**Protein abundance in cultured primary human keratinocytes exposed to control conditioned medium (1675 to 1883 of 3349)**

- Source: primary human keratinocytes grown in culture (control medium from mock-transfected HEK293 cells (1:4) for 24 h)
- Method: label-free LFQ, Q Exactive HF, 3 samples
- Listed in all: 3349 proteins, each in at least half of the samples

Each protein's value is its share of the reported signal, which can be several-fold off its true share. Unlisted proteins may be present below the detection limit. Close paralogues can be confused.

CDK1 (Cyclin-dependent kinase 1): 84 ppm; SQLE (Squalene monooxygenase): 84 ppm; TSTD1 (Thiosulfate:glutathione sulfurtransferase): 84 ppm; TUBG1/TUBG2 (Tubulin gamma-1 chain): 84 ppm; SRSF11 (Serine/arginine-rich splicing factor 11): 84 ppm; COPS5 (COP9 signalosome complex subunit 5): 84 ppm; UFL1 (E3 UFM1-protein ligase 1): 84 ppm; YBX3 (Y-box-binding protein 3): 84 ppm; KLC1 (Kinesin light chain 1): 83 ppm; ALDH3A2 (Aldehyde dehydrogenase family 3 member A2): 83 ppm; NDUFS7 (NADH dehydrogenase [ubiquinone] iron-sulfur protein 7, mitochondrial): 83 ppm; DLAT (Dihydrolipoyllysine-residue acetyltransferase component of pyruvate dehydrogenase complex, mitochondrial): 83 ppm; PPP5C (Serine/threonine-protein phosphatase 5): 83 ppm; UMPS (Uridine 5'-monophosphate synthase): 83 ppm; CARM1 (Histone-arginine methyltransferase CARM1): 83 ppm; THOC3 (THO complex subunit 3): 83 ppm; GJA1 (Gap junction alpha-1 protein): 83 ppm; CSTF2 (Cleavage stimulation factor subunit 2): 83 ppm; TMX2 (Thioredoxin-related transmembrane protein 2): 83 ppm; UPF1 (Regulator of nonsense transcripts 1): 83 ppm; CSRP2 (Cysteine and glycine-rich protein 2): 82 ppm; MRPS27 (Small ribosomal subunit protein mS27): 82 ppm; ESYT2 (Extended synaptotagmin-2): 82 ppm; BRK1 (Protein BRICK1): 82 ppm; NDUFA9 (NADH dehydrogenase [ubiquinone] 1 alpha subcomplex subunit 9, mitochondrial): 82 ppm; TMED4 (Transmembrane emp24 domain-containing protein 4): 82 ppm; PSPC1 (Paraspeckle component 1): 82 ppm; RAB3GAP1 (Rab3 GTPase-activating protein catalytic subunit): 82 ppm.
GSDME (Gasdermin-E): 82 ppm; KRT15 (Keratin, type I cytoskeletal 15): 82 ppm; NAE1 (NEDD8-activating enzyme E1 regulatory subunit): 81 ppm; PTBP3 (Polypyrimidine tract-binding protein 3): 81 ppm; AP3S1 (AP-3 complex subunit sigma-1): 81 ppm; CDH3 (Cadherin-3): 81 ppm; SEC62 (Translocation protein SEC62): 81 ppm; GGCT (Gamma-glutamylcyclotransferase): 81 ppm; SGPL1 (Sphingosine-1-phosphate lyase 1): 81 ppm; MAVS (Mitochondrial antiviral-signaling protein): 81 ppm; LAMTOR2 (Ragulator complex protein LAMTOR2): 81 ppm; FBXO2 (F-box only protein 2): 81 ppm; YTHDF3 (YTH domain-containing family protein 3): 81 ppm; CHP1 (Calcineurin B homologous protein 1): 81 ppm; UBL5 (Ubiquitin-like protein 5): 81 ppm; TIMM23/TIMM23B (Mitochondrial import inner membrane translocase subunit Tim23): 80 ppm; ALDH1B1 (Aldehyde dehydrogenase X, mitochondrial): 80 ppm; FHL2 (Four and a half LIM domains protein 2): 80 ppm; TACO1 (Translational activator of cytochrome c oxidase 1): 80 ppm; PKP1 (Plakophilin-1): 80 ppm; CSDE1 (Cold shock domain-containing protein E1): 80 ppm; NUMA1 (Nuclear mitotic apparatus protein 1): 80 ppm; STAT3 (Signal transducer and activator of transcription 3): 80 ppm; IL1B (Interleukin-1 beta): 80 ppm; NDUFA6 (NADH dehydrogenase [ubiquinone] 1 alpha subcomplex subunit 6): 80 ppm; ABCF1 (ATP-binding cassette sub-family F member 1): 80 ppm; ASAH1 (Acid ceramidase): 80 ppm; NDUFS5 (NADH dehydrogenase [ubiquinone] iron-sulfur protein 5): 80 ppm.
RBMX (RNA-binding motif protein, X chromosome): 80 ppm; PPM1G (Protein phosphatase 1G): 79 ppm; AKAP12 (A-kinase anchor protein 12): 79 ppm; NIF3L1 (NIF3-like protein 1): 79 ppm; DCTN3 (Dynactin subunit 3): 79 ppm; DAP3 (Small ribosomal subunit protein mS29): 79 ppm; AP3D1 (AP-3 complex subunit delta-1): 79 ppm; ISG15 (Ubiquitin-like protein ISG15): 79 ppm; ABHD10 (Palmitoyl-protein thioesterase ABHD10, mitochondrial): 79 ppm; DDRGK1 (DDRGK domain-containing protein 1): 79 ppm; PLOD3 (Multifunctional procollagen lysine hydroxylase and glycosyltransferase LH3): 79 ppm; MYG1 (MYG1 exonuclease): 79 ppm; EIF2B3 (Translation initiation factor eIF2B subunit gamma): 79 ppm; CLTCL1 (Clathrin heavy chain 2): 79 ppm; MAGT1 (Dolichyl-diphosphooligosaccharide--protein glycosyltransferase subunit MAGT1): 79 ppm; ACBD3 (Golgi resident protein GCP60): 79 ppm; MBOAT2 (Membrane-bound glycerophospholipid O-acyltransferase 2): 79 ppm; ZFP36L2 (mRNA decay activator protein ZFP36L2): 78 ppm; CDKN2A (Cyclin-dependent kinase inhibitor 2A): 78 ppm; SLC25A22 (Mitochondrial glutamate carrier 1): 78 ppm; HMGCL (Hydroxymethylglutaryl-CoA lyase, mitochondrial): 78 ppm; PDS5B (Sister chromatid cohesion protein PDS5 homolog B): 78 ppm; CRK (Adapter molecule crk): 78 ppm; GMDS (GDP-mannose 4,6 dehydratase): 78 ppm; MOB4 (MOB-like protein phocein): 78 ppm; AGK (Acylglycerol kinase, mitochondrial): 78 ppm; MRPS7 (Small ribosomal subunit protein uS7m): 78 ppm; HERC4 (Probable E3 ubiquitin-protein ligase HERC4): 78 ppm.
P4HA2 (Prolyl 4-hydroxylase subunit alpha-2): 78 ppm; PGAM5 (Serine/threonine-protein phosphatase PGAM5, mitochondrial): 77 ppm; PLAA (Phospholipase A-2-activating protein): 77 ppm; PRKACA (cAMP-dependent protein kinase catalytic subunit alpha): 77 ppm; LPP (Lipoma-preferred partner): 77 ppm; TBL2 (Transducin beta-like protein 2): 77 ppm; MICOS13 (MICOS complex subunit MIC13): 77 ppm; RPE (Ribulose-phosphate 3-epimerase): 77 ppm; UNC45A (Protein unc-45 homolog A): 77 ppm; EMC1 (ER membrane protein complex subunit 1): 77 ppm; FAH (Fumarylacetoacetase): 77 ppm; MRPS23 (Small ribosomal subunit protein mS23): 77 ppm; RAB5B (Ras-related protein Rab-5B): 77 ppm; DST (Dystonin): 77 ppm; ERGIC1 (Endoplasmic reticulum-Golgi intermediate compartment protein 1): 77 ppm; CRKL (Crk-like protein): 77 ppm; TOM1L1 (TOM1-like protein 1): 77 ppm; TMEM263 (Transmembrane protein 263): 77 ppm; RAE1 (mRNA export factor RAE1): 77 ppm; ERAP1 (Endoplasmic reticulum aminopeptidase 1): 77 ppm; SYPL1 (Synaptophysin-like protein 1): 77 ppm; RAB35 (Ras-related protein Rab-35): 77 ppm; FKBP11 (Peptidyl-prolyl cis-trans isomerase FKBP11): 76 ppm; ADAR (Double-stranded RNA-specific adenosine deaminase): 76 ppm; RAB38 (Ras-related protein Rab-38): 76 ppm; PLCH1 (1-phosphatidylinositol 4,5-bisphosphate phosphodiesterase eta-1): 76 ppm; PPP2R5D (Serine/threonine-protein phosphatase 2A 56 kDa regulatory subunit delta isoform): 76 ppm; PABPC4 (Polyadenylate-binding protein 4): 76 ppm.
LIN7C (Protein lin-7 homolog C): 76 ppm; PPME1 (Protein phosphatase methylesterase 1): 76 ppm; MYO18A (Unconventional myosin-XVIIIa): 76 ppm; UCHL5 (Ubiquitin carboxyl-terminal hydrolase isozyme L5): 76 ppm; WDR43 (WD repeat-containing protein 43): 76 ppm; CPD (Carboxypeptidase D): 76 ppm; LGMN (Legumain): 76 ppm; NOC4L (Nucleolar complex protein 4 homolog): 76 ppm; DSG3 (Desmoglein-3): 76 ppm; UBR4 (E3 ubiquitin-protein ligase UBR4): 76 ppm; DNAJC11 (DnaJ homolog subfamily C member 11): 76 ppm; STK26 (Serine/threonine-protein kinase 26): 76 ppm; UBQLN2 (Ubiquilin-2): 76 ppm; MAP1LC3B/MAP1LC3B2 (Microtubule-associated protein 1 light chain 3 beta): 75 ppm; TM9SF4 (Transmembrane 9 superfamily member 4): 75 ppm; COPS8 (COP9 signalosome complex subunit 8): 75 ppm; SEC24C (Protein transport protein Sec24C): 75 ppm; ZNF207 (BUB3-interacting and GLEBS motif-containing protein ZNF207): 75 ppm; SLC35B2 (Adenosine 3'-phospho 5'-phosphosulfate transporter 1): 75 ppm; UBE2G1 (Ubiquitin-conjugating enzyme E2 G1): 75 ppm; LSM4 (U6 snRNA-associated Sm-like protein LSm4): 75 ppm; SH3GLB2 (Endophilin-B2): 75 ppm; CCDC6 (Coiled-coil domain-containing protein 6): 75 ppm; NDUFAF3 (NADH dehydrogenase [ubiquinone] 1 alpha subcomplex assembly factor 3): 75 ppm; CDH13 (Cadherin-13): 75 ppm; SLC16A3 (Monocarboxylate transporter 4): 75 ppm; CDK5RAP3 (CDK5 regulatory subunit-associated protein 3): 75 ppm; MAP7D1 (MAP7 domain-containing protein 1): 75 ppm.
ARF6 (ADP-ribosylation factor 6): 75 ppm; MICALL1 (MICAL-like protein 1): 75 ppm; MTCH1 (Mitochondrial carrier homolog 1): 74 ppm; SLC30A7 (Zinc transporter 7): 74 ppm; CERS2 (Ceramide synthase 2): 74 ppm; MCU (Calcium uniporter protein, mitochondrial): 74 ppm; RIC8A (Chaperone Ric-8A): 74 ppm; CTSL (Procathepsin L): 74 ppm; NDUFAF4 (NADH dehydrogenase [ubiquinone] 1 alpha subcomplex assembly factor 4): 74 ppm; UTP4 (U3 small nucleolar RNA-associated protein 4 homolog): 74 ppm; ILK (Scaffold protein ILK): 74 ppm; FDXR (NADPH:adrenodoxin oxidoreductase, mitochondrial): 74 ppm; CCDC124 (Coiled-coil domain-containing protein 124): 74 ppm; OSBPL8 (Oxysterol-binding protein-related protein 8): 74 ppm; CYB5A (Cytochrome b5): 74 ppm; NUDCD1 (NudC domain-containing protein 1): 74 ppm; EMG1 (Ribosomal RNA small subunit methyltransferase NEP1): 74 ppm; TPD52L1 (Tumor protein D53): 74 ppm; GTF2F2 (General transcription factor IIF subunit 2): 74 ppm; TRIP6 (Thyroid receptor-interacting protein 6): 74 ppm; TNKS1BP1 (182 kDa tankyrase-1-binding protein): 74 ppm; SCYL2 (SCY1-like protein 2): 73 ppm; SLC20A2 (Sodium-dependent phosphate transporter 2): 73 ppm; SNX1 (Sorting nexin-1): 73 ppm; MYO6 (Unconventional myosin-VI): 73 ppm; PPP6C (Serine/threonine-protein phosphatase 6 catalytic subunit): 73 ppm; RTRAF (RNA transcription, translation and transport factor protein): 73 ppm; AP2A1 (AP-2 complex subunit alpha-1): 73 ppm.
LYRM7 (Complex III assembly factor LYRM7): 73 ppm; TOR1AIP2 (Torsin-1A-interacting protein 2): 73 ppm; FAM169A (Soluble lamin-associated protein of 75 kDa): 73 ppm; ATG3 (Ubiquitin-like-conjugating enzyme ATG3): 73 ppm; TBC1D5 (TBC1 domain family member 5): 73 ppm; UCHL1 (Ubiquitin carboxyl-terminal hydrolase isozyme L1): 73 ppm; IRF3 (Interferon regulatory factor 3): 72 ppm; NPTN (Neuroplastin): 72 ppm; ZNRD2 (Protein ZNRD2): 72 ppm; TBRG4 (FAST kinase domain-containing protein 4): 72 ppm; UBXN1 (UBX domain-containing protein 1): 72 ppm; ESRP1 (Epithelial splicing regulatory protein 1): 72 ppm; GNPNAT1 (Glucosamine 6-phosphate N-acetyltransferase): 72 ppm; NDUFB9 (NADH dehydrogenase [ubiquinone] 1 beta subcomplex subunit 9): 72 ppm; CYB5R2 (NADH-cytochrome b5 reductase 2): 72 ppm; NHLRC2 (NHL repeat-containing protein 2): 72 ppm; SRP68 (Signal recognition particle subunit SRP68): 71 ppm; FAM83A (Protein FAM83A): 71 ppm; DCPS (m7GpppX diphosphatase): 71 ppm; MFGE8 (Lactadherin): 71 ppm; POLR2E (DNA-directed RNA polymerases I, II, and III subunit RPABC1): 71 ppm; RIDA (2-iminobutanoate/2-iminopropanoate deaminase): 71 ppm; ATP6V1H (V-type proton ATPase subunit H): 71 ppm; RAB31 (Ras-related protein Rab-31): 71 ppm; DTX3L (E3 ubiquitin-protein ligase DTX3L): 71 ppm; TMA7B/TMA7 (Translation machinery-associated protein 7B): 71 ppm; RRAS2 (Ras-related protein R-Ras2): 71 ppm; PPAT (Amidophosphoribosyltransferase): 71 ppm.
THOP1 (Thimet oligopeptidase): 71 ppm; CASP3 (Caspase-3): 71 ppm; MTHFD1L (Monofunctional C1-tetrahydrofolate synthase, mitochondrial): 71 ppm; XDH (Xanthine dehydrogenase/oxidase): 71 ppm; ARL3 (ADP-ribosylation factor-like protein 3): 70 ppm; POLR1C (DNA-directed RNA polymerases I and III subunit RPAC1): 70 ppm; SRSF5 (Serine/arginine-rich splicing factor 5): 70 ppm; AP3M1 (AP-3 complex subunit mu-1): 70 ppm; SAP18 (Histone deacetylase complex subunit SAP18): 70 ppm; MAP2K4 (Dual specificity mitogen-activated protein kinase kinase 4): 70 ppm; TOLLIP (Toll-interacting protein): 70 ppm; CHCHD5 (Coiled-coil-helix-coiled-coil-helix domain-containing protein 5): 70 ppm; FAHD1 (Oxaloacetate tautomerase FAHD1, mitochondrial): 70 ppm.